# YPO0462 UPF0246 protein YPO0462/y3714/YP_3720, Yersinia pestis

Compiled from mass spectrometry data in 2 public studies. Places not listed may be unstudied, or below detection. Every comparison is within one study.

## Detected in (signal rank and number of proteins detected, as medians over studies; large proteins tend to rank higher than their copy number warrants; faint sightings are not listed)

* cultured cells  no. 750 of 1600 (1 study)

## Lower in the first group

* hdfR deletion vs wild type, grown at 21 °C — Yersinia pestis KIM10+ grown in LB broth at 21 °C to mid-exponential phase — 1.7× (n=5)
* hdfR deletion vs wild type, grown at 37 °C — Yersinia pestis KIM10+ grown in LB broth at 37 °C to mid-exponential phase — 1.6× (n=5)